Title: Arabidopsis thaliana LTPG6 Non-specific lipid transfer protein GPI-anchored 6 [F4I082]

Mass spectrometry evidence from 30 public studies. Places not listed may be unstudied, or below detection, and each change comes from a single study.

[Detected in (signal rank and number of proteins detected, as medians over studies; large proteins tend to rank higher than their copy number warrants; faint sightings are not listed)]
- leaf epidermis — #760 of 3700 (1 study)
- leaf epidermis (Arabidopsis thaliana with Fusarium graminearum) — #830 of 3600 (1 study)
- rosette — #1500 of 4600 (2 studies, 1400 to 1600)
- seedling — #1700 of 4900 (11 studies, middle half 770 to 2300)
- whole plant — #1700 of 4600 (3 studies, 1600 to 3000)
- shoot — #1800 of 4400 (3 studies, 1600 to 2600)
- leaf — #1800 of 2800 (6 studies, 1200 to 2700)
- seed — #3800 of 7800 (1 study)

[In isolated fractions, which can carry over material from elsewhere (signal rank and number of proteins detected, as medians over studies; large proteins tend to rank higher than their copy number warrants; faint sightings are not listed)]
- leaf, membranes — #540 of 2600 (1 study)

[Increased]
- whole seedlings of Arabidopsis thaliana Col-0 grown 3 days in the dark | 24 h white light vs 0 h (etiolated) | 1.6× (n=3)
- whole seedlings of Arabidopsis thaliana Col-0 grown 3 days in the dark | 72 h white light vs 0 h (etiolated) | 1.9× (n=3)
- whole seedlings of Arabidopsis thaliana Col-0 grown 3 days in the dark | 96 h white light vs 0 h (etiolated) | 1.6× (n=3)
- culture medium of Arabidopsis thaliana seedlings co-cultivated with Trichoderma harzianum CBS 226.95 in liquid PNM medium | 100 mM NaCl vs no added NaCl | quantified only in co-culture 100 mM (n=3)

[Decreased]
- seeds of Arabidopsis thaliana accession Cvi-0 | imbibed (48 h) vs after-ripened seeds, monosomal fraction | quantified only in Cvi AR mono (n=3)
- 12-day-old Arabidopsis thaliana seedlings | snap33-1 mutant vs wild type | 2.4× (n=3)
- whole Arabidopsis thaliana plants | var1-1 mutant vs wild type, under cold stress at 12 °C | 2.1× (n=3)
- Arabidopsis thaliana plants | nitrogen starvation vs control with nitrogen, in atg7 knockout | 1.6× (n=4)
- Arabidopsis thaliana plants | nitrogen starvation vs control with nitrogen, in atg8 nine-gene mutant | 1.5× (n=4)